**Protein-tyrosine-phosphatase (CELE_Y48G9A.9) in Caenorhabditis elegans**

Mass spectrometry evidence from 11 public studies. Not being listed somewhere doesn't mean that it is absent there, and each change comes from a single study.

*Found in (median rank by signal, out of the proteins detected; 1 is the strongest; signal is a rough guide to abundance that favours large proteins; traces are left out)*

* whole body: #2700 of 5100 (3 studies, 1800 to 3000)
* young adult: #2900 of 5400 (1 study)
* whole organism: #2600 of 3800 (3 studies, 1900 to 3100)
* whole animal: #3400 of 5500 (2 studies, 2900 to 3900)

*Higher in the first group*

* day 15 vs day 1 of adulthood, wild type — whole adult C. elegans worms — 2.5× (n=4)

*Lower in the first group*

* daf-2(e1370) vs wild type, both at day 15 of adulthood — whole adult C. elegans worms — 5.5× (n=4)

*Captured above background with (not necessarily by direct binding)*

* Sip1 pull-down vs pre-immune serum control, at 37 °C — antiserum co-immunoprecipitations from lysate of mixed-stage Caenorhabditis elegans worms — quantified only in Sip1 37 °C (n=3)